At1g28580 (GDSL esterase/lipase At1g28580) in Arabidopsis thaliana

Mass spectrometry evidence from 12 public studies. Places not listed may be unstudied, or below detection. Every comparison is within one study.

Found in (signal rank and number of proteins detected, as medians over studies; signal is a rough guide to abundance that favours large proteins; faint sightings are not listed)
- whole plant  #2900 of 7700 (2 studies, 2800 to 3100)
- root  #3000 of 7100 (4 studies, 2400 to 4200)
- seedling  #3000 of 6100 (5 studies, 1100 to 3100)

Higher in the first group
- bpg2-2 mutant vs wild type [3-day-old Arabidopsis thaliana seedlings]: 9.7x (n=3)
- bpg2 mutant with heterozygous uS10c deletion vs wild type [3-day-old Arabidopsis thaliana seedlings]: 7.8x (n=3)
- carbon starvation vs control with carbon [Arabidopsis thaliana Col-0 plants]: 1.7x (n=4)
- nitrogen starvation vs control with nitrogen [Arabidopsis thaliana Col-0 plants]: 1.9x (n=4)

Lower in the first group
- carbon starvation vs control with carbon, in atg5 knockout [Arabidopsis thaliana plants]: 1.7x (n=4)